# Sus scrofa Galectin (LGALS2) [I3LBA9]

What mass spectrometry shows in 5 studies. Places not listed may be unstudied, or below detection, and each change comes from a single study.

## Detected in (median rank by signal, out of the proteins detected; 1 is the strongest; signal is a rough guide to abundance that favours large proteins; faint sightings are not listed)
* ileum	no. 54 of 3300 (1 study)
* jejunum	no. 92 of 3500 (1 study)
* jejunum	no. 79 of 1300 (1 study)
* jejunum (Sus scrofa domesticus with Porcine epidemic diarrhea virus)	no. 130 of 1300 (1 study)
* duodenum	no. 630 of 3500 (1 study)
* pancreas	no. 2100 of 6000 (1 study)
* cecum	no. 1700 of 3500 (1 study)
* liver	no. 2300 of 5600 (1 study)

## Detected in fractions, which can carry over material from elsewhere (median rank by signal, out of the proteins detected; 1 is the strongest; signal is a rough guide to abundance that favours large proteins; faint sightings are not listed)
* small intestine, extracellular matrix	no. 52 of 700 (1 study)

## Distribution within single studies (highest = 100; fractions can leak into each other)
* jejunum 100, distal colon 50, proximal colon 44

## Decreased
* PEDV infection vs uninfected control [jejunum of 7-day-old piglets]: 1.8× (n=7)

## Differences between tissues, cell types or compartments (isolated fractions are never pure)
* jejunum vs proximal colon [gastrointestinal mucus of adult pig]: 2.2× higher (n=3)